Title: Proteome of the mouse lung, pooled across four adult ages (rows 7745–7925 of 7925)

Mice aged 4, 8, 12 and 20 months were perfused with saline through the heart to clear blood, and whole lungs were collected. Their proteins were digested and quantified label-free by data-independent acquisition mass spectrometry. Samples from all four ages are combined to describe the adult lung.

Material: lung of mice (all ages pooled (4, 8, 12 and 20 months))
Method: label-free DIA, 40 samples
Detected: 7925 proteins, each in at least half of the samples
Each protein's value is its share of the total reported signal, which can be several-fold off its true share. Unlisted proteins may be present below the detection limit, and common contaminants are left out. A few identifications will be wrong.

gene name,protein id,description,abundance (ppm),seen in
Znf281,Q99LI5,Zinc finger protein 281,0.62,35/40
Rbmx2,Q8R0F5,"RNA-binding motif protein, X-linked 2",0.62,25/40
Gatad1,Q920S3,GATA zinc finger domain-containing protein 1,0.62,23/40
Tmem222,Q8BVA2,Transmembrane protein 222,0.62,38/40
Zmat2,Q9CPW7,Zinc finger matrin-type protein 2,0.62,33/40
Cass4,Q08EC4,Cas scaffolding protein family member 4,0.62,29/40
Slc38a10,Q5I012,Solute carrier family 38 member 10,0.61,34/40
Cend1,Q9JKC6,Cell cycle exit and neuronal differentiation protein 1,0.61,31/40
Coq10b,Q3THF9,"Coenzyme Q-binding protein COQ10 homolog B, mitochondrial",0.61,29/40
Irf6,P97431,Interferon regulatory factor 6,0.61,34/40
Per1,O35973,Period circadian protein homolog 1,0.61,28/40
Ctf1,Q60753,Cardiotrophin-1,0.61,40/40
Mlip,Q5FW52,Muscular LMNA-interacting protein,0.61,23/40
Utp20,Q5XG71,Small subunit processome component 20 homolog,0.6,21/40
Fiz1,Q9WTJ4,Flt3-interacting zinc finger protein 1,0.6,33/40
Wdr83,Q9DAJ4,WD repeat domain-containing protein 83,0.6,39/40
Ighv1-80,A0A075B5Y3,Immunoglobulin heavy variable 1-80,0.59,22/40
Ighv2-5,A0A075B5Q3,Immunoglobulin heavy variable 2-5,0.59,26/40
Slc25a29,Q8BL03,Mitochondrial basic amino acids transporter,0.59,33/40
Rbm38,Q62176,RNA-binding protein 38,0.58,30/40
Pomgnt1,Q91X88,"Protein O-linked-mannose beta-1,2-N-acetylglucosaminyltransferase 1",0.58,36/40
Ino80,Q6ZPV2,Chromatin-remodeling ATPase INO80,0.58,21/40
Zdhhc21,Q9D270,Palmitoyltransferase ZDHHC21,0.58,37/40
Slc4a5,E9Q3M5,Electrogenic sodium bicarbonate cotransporter 4,0.57,22/40
Itfg2,Q91WI7,KICSTOR complex protein ITFG2,0.57,35/40
Coil,Q5SU73,Coilin,0.56,25/40
Dctpp1,Q9QY93,dCTP pyrophosphatase 1,0.56,37/40
Crtc2,Q3U182,CREB-regulated transcription coactivator 2,0.56,38/40
Cep350,E9Q309,Centrosome-associated protein 350,0.56,35/40
Mettl15,Q9DCL4,12S rRNA N(4)-cytidine methyltransferase METTL15,0.56,37/40
Dydc2,Q9D3X8,DPY30 domain-containing 2,0.56,26/40
Pibf1,E9Q6K3,Progesterone immunomodulatory-binding factor 1,0.55,33/40
Ap1ar,A0A0G2JG85,Adaptor-related protein complex 1-associated regulatory protein,0.55,38/40
Ncapd3,Q6ZQK0,Condensin-2 complex subunit D3,0.55,28/40
Maco1,Q7TQE6,Macoilin,0.55,32/40
Bbox1,Q924Y0,Gamma-butyrobetaine dioxygenase,0.55,25/40
COA4,Q8BT51,"Cytochrome c oxidase assembly factor 4 homolog, mitochondrial",0.54,20/40
Esrra,O08580,Steroid hormone receptor ERR1,0.54,33/40
Pik3cg,Q9JHG7,"Phosphatidylinositol 4,5-bisphosphate 3-kinase catalytic subunit gamma isoform",0.54,37/40
Abcc10,Q8R4P9,ATP-binding cassette sub-family C member 10,0.54,36/40
Pet100,P0DJE0,"Protein PET100 homolog, mitochondrial",0.53,30/40
Fbxl4,Q8BH70,F-box/LRR-repeat protein 4,0.53,28/40
Fgl2,P12804,Fibroleukin,0.53,29/40
Mblac1,Q8BWY4,Metallo-beta-lactamase domain-containing protein 1,0.53,39/40
Ccnl1,Q52KE7,Cyclin-L1,0.53,38/40
Tril,Q9DBY4,TLR4 interactor with leucine rich repeats,0.52,29/40
Armcx2,Q6A058,Armadillo repeat-containing X-linked protein 2,0.52,27/40
Snx16,Q8C080,Sorting nexin-16,0.52,23/40
Cmtm8,Q9CZR4,CKLF-like MARVEL transmembrane domain-containing protein 8,0.52,21/40
Slc4a4,O88343,Electrogenic sodium bicarbonate cotransporter 1,0.51,21/40
Plekhb2,Q9QZC7,Pleckstrin homology domain-containing family B member 2,0.51,22/40
Capn15,Q9JLG8,Calpain-15,0.5,40/40
Herc1,E9PZP8,HECT and RLD domain-containing E3 ubiquitin protein ligase family member 1,0.5,29/40
Q3U6N9,Q3U6N9,UPF0488 protein C8orf33 homolog,0.5,23/40
Nkap,Q9D0F4,NF-kappa-B-activating protein,0.5,26/40
Ulk3,Q3U3Q1,Serine/threonine-protein kinase ULK3,0.5,24/40
Rab37,Q9JKM7,Ras-related protein Rab-37,0.5,31/40
Ccdc69,Q3TCJ8,Coiled-coil domain-containing protein 69,0.5,25/40
Bicd1,Q8BR07,Protein bicaudal D homolog 1,0.49,32/40
Cript,O70333,Cysteine-rich PDZ-binding protein,0.49,39/40
Ess2,O70279,Splicing factor ESS-2 homolog,0.49,32/40
Adamts1,P97857,A disintegrin and metalloproteinase with thrombospondin motifs 1,0.49,38/40
Pan2,Q8BGF7,PAN2-PAN3 deadenylation complex catalytic subunit Pan2,0.49,26/40
Tpst1,O70281,Protein-tyrosine sulfotransferase 1,0.49,24/40
Cstf2t,Q8C7E9,Cleavage stimulation factor subunit 2 tau variant,0.49,34/40
Frmpd1,A2AKB4,FERM and PDZ domain-containing protein 1,0.48,31/40
Sclt1,G5E861,Sodium channel and clathrin linker 1,0.48,36/40
Znf280d,Q68FE8,Zinc finger protein 280D,0.48,30/40
Zfp873,A0A1B0GT64,Zinc finger protein 873,0.48,30/40
Rgs14,P97492,Regulator of G-protein signaling 14,0.48,38/40
Cntrl,A2AL36,Centriolin,0.48,33/40
Tmtc1,Q3UV71,Protein O-mannosyl-transferase TMTC1,0.48,36/40
Rnf25,Q9QZR0,E3 ubiquitin-protein ligase RNF25,0.47,20/40
Jmjd1c,Q69ZK6,Probable JmjC domain-containing histone demethylation protein 2C,0.47,33/40
Opcml,G5E8G3,Opioid-binding protein/cell adhesion molecule-like,0.47,27/40
Bnip3l,Q9Z2F7,BCL2/adenovirus E1B 19 kDa protein-interacting protein 3-like,0.46,38/40
Usp30,Q3UN04,Ubiquitin carboxyl-terminal hydrolase 30,0.46,39/40
Lyrm7,Q9DA03,Complex III assembly factor LYRM7,0.46,25/40
Ccl8,Q9Z121,C-C motif chemokine 8,0.46,21/40
Erbb2,P70424,Receptor tyrosine-protein kinase erbB-2,0.46,28/40
Wdr73,Q9CWR1,Integrator complex assembly factor WDR73,0.45,36/40
Prkrip1,Q9CWV6,PRKR-interacting protein 1,0.44,30/40
Sh3bp5,Q9Z131,SH3 domain-binding protein 5,0.43,33/40
Man1b1,A2AJ15,"Endoplasmic reticulum mannosyl-oligosaccharide 1,2-alpha-mannosidase",0.43,21/40
Reep4,Q8K072,Receptor expression-enhancing protein 4,0.43,21/40
Cavin4,A2AMM0,Caveolae-associated protein 4,0.43,20/40
Cyp4a12b/Cyp4a12a,A2A974,Cytochrome P450 4A12B,0.43,20/40
Gpatch11,Q3UFS4,G patch domain-containing protein 11,0.43,20/40
Cep97,Q9CZ62,Centrosomal protein of 97 kDa,0.42,34/40
Ankrd11,E9Q4F7,Ankyrin repeat domain-containing protein 11,0.42,38/40
Mapk13,Q9Z1B7,Mitogen-activated protein kinase 13,0.42,34/40
Nsun5,Q8K4F6,28S rRNA (cytosine-C(5))-methyltransferase,0.42,30/40
Eef1akmt2,Q9D853,EEF1A lysine methyltransferase 2,0.42,26/40
Ankrd52,Q8BTI7,Serine/threonine-protein phosphatase 6 regulatory ankyrin repeat subunit C,0.42,29/40
Itgae,Q60677,Integrin alpha-E,0.41,40/40
Pex13,Q9D0K1,Peroxisomal membrane protein PEX13,0.41,20/40
Med29,Q9DB91,Mediator of RNA polymerase II transcription subunit 29,0.41,31/40
Patz1,Q5NBY9,POZ (BTB) and AT hook-containing zinc finger 1,0.41,38/40
Bank1,Q80VH0,B-cell scaffold protein with ankyrin repeats,0.4,20/40
Thap4,Q6P3Z3,Peroxynitrite isomerase THAP4,0.4,28/40
Oas3,Q8VI93,2'-5'-oligoadenylate synthase 3,0.4,25/40
Cnksr3,Q8BMA3,Connector enhancer of kinase suppressor of ras 3,0.4,34/40
Aqp4,P55088,Aquaporin-4,0.4,33/40
Katnbl1,Q9CWJ3,KATNB1-like protein 1,0.4,36/40
Mgmt,P26187,Methylated-DNA--protein-cysteine methyltransferase,0.39,29/40
Znf771,Q8BJ90,Zinc finger protein 771,0.39,33/40
Edrf1,Q6GQV7,Erythroid differentiation-related factor 1,0.39,20/40
Q9CPS8,Q9CPS8,Small membrane A-kinase anchor protein,0.39,31/40
Crls1,Q80ZM8,Cardiolipin synthase (CMP-forming),0.39,38/40
4930430F08Rik,A0A1W2P7E2,RIKEN cDNA 4930430F08 gene,0.39,20/40
Sin3b,Q62141,Paired amphipathic helix protein Sin3b,0.39,35/40
Cnnm2,Q3TWN3,Metal transporter CNNM2,0.39,24/40
Ssc5d,Q8BV57,Soluble scavenger receptor cysteine-rich domain-containing protein SSC5D,0.39,24/40
Hbp1,Q8R316,HMG box-containing protein 1,0.39,37/40
Pkia,P63248,cAMP-dependent protein kinase inhibitor alpha,0.38,33/40
Ctso,Q8BM88,Cathepsin O,0.38,22/40
Wdr90,Q6ZPG2,WD repeat-containing protein 90,0.38,21/40
C9orf72,Q6DFW0,Guanine nucleotide exchange factor C9orf72 homolog,0.37,24/40
Mitd1,Q8VDV8,MIT domain-containing protein 1,0.37,21/40
Aagab,Q8R2R3,Alpha- and gamma-adaptin-binding protein p34,0.37,28/40
Cracr2a,Q3UP38,EF-hand calcium-binding domain-containing protein 4B,0.37,36/40
Fn3k,Q9ER35,Fructosamine-3-kinase,0.37,28/40
Ighv9-1,A0A075B5S1,Immunoglobulin heavy variable 9-1,0.36,21/40
Scaper,B2RXS3,S phase cyclin A-associated protein in the ER,0.36,21/40
Phf12,Q5SPL2,PHD finger protein 12,0.36,34/40
Vcpkmt,Q8C436,Protein N-lysine methyltransferase METTL21D,0.36,36/40
Gorab,Q8BRM2,RAB6-interacting golgin,0.35,34/40
Prmt7,Q922X9,Protein arginine N-methyltransferase 7,0.35,22/40
Atg4c,Q811C2,Cysteine protease ATG4C,0.35,36/40
Ighv13-2,A0A087WPN7,Immunoglobulin heavy variable 13-2,0.35,20/40
Frs2,Q8C180,Fibroblast growth factor receptor substrate 2,0.34,34/40
Sbk2,P0C5K1,Serine/threonine-protein kinase SBK2,0.34,22/40
Wrap53,Q8VC51,Telomerase Cajal body protein 1,0.34,23/40
Nom1,Q3UFM5,Nucleolar MIF4G domain-containing protein 1,0.33,37/40
Usp33,Q8R5K2,Ubiquitin carboxyl-terminal hydrolase 33,0.33,22/40
Lipt1,Q8VCM4,"Lipoyl amidotransferase LIPT1, mitochondrial",0.33,34/40
Fam222b,Q6P539,Protein FAM222B,0.33,33/40
Vldlr,P98156,Very low-density lipoprotein receptor,0.32,20/40
Nrde2,Q80XC6,Nuclear exosome regulator NRDE2,0.31,25/40
H2-Oa,Q9QWV1,H2-O alpha,0.31,26/40
Med31,Q9CXU1,Mediator of RNA polymerase II transcription subunit 31,0.3,40/40
Efna1,P52793,Ephrin-A1,0.3,31/40
Rnf166,Q3U9F6,E3 ubiquitin-protein ligase RNF166,0.3,32/40
E2f4,Q8R0K9,Transcription factor E2F4,0.29,22/40
Magee1,Q6PCZ4,Melanoma-associated antigen E1,0.28,24/40
Slc29a3,Q99P65,Equilibrative nucleoside transporter 3,0.28,37/40
Vangl2,Q91ZD4,Vang-like protein 2,0.27,37/40
Ptcd1,Q8C2E4,"Pentatricopeptide repeat-containing protein 1, mitochondrial",0.27,35/40
Sinhcaf,Q8C8M1,SIN3-HDAC complex-associated factor,0.27,32/40
Sdad1,Q80UZ2,Protein SDA1 homolog,0.27,22/40
Snap25,P60879,Synaptosomal-associated protein 25,0.27,26/40
2410002F23Rik,A0A087WSJ7,RIKEN cDNA 2410002F23 gene,0.27,39/40
Znf654,Q9DAU9,Zinc finger protein 654,0.27,31/40
Usp31,E9Q6Y8,Ubiquitin-specific peptidase 31,0.26,36/40
Polr1e,Q8K202,DNA-directed RNA polymerase I subunit RPA49,0.26,32/40
Abhd15,Q5F2F2,Protein ABHD15,0.25,20/40
Kansl3,A2RSY1,KAT8 regulatory NSL complex subunit 3,0.25,31/40
Tmem181a,A0A338P7C9,Transmembrane protein 181A,0.25,29/40
Kansl1,Q80TG1,KAT8 regulatory NSL complex subunit 1,0.25,34/40
Nrxn3,Q6P9K9,Neurexin-3,0.24,37/40
Slc39a14,Q75N73,Metal cation symporter ZIP14,0.24,22/40
Orc4,O88708,Origin recognition complex subunit 4,0.24,30/40
Utp25,Q8BTT6,U3 small nucleolar RNA-associated protein 25 homolog,0.24,32/40
Znf609,Q8BZ47,Zinc finger protein 609,0.24,37/40
Tmem44,F7D1Q2,Transmembrane protein 44,0.22,24/40
Fam117a,Q7TNF9,Protein FAM117A,0.22,21/40
Zfp36,P22893,mRNA decay activator protein ZFP36,0.21,25/40
Lrrc17,Q9CXD9,Leucine-rich repeat-containing protein 17,0.21,29/40
Tiam1,Q60610,Rho guanine nucleotide exchange factor TIAM1,0.21,20/40
Acvr1b,Q61271,Activin receptor type-1B,0.21,23/40
Usp32,F8VPZ3,Ubiquitin carboxyl-terminal hydrolase 32,0.21,30/40
Olfml2b,Q3V1G4,Olfactomedin-like protein 2B,0.21,22/40
Pus7l,Q8CE46,Pseudouridylate synthase PUS7L,0.2,25/40
Selenbp2,Q63836,Selenium-binding protein 2,0.2,26/40
Tdp2,Q9JJX7,Tyrosyl-DNA phosphodiesterase 2,0.19,20/40
Lpcat4,Q6NVG1,Lysophospholipid acyltransferase LPCAT4,0.18,26/40
Ect2l,A0A140LIP2,Epithelial cell-transforming sequence 2 oncogene-like,0.14,21/40
Thap12,Q9CUX1,52 kDa repressor of the inhibitor of the protein kinase,0.14,25/40
Fabp2,P55050,"Fatty acid-binding protein, intestinal",0.12,20/40
Junb,P09450,Transcription factor JunB,0.09,26/40
Ulk2,Q9QY01,Serine/threonine-protein kinase ULK2,0.025,21/40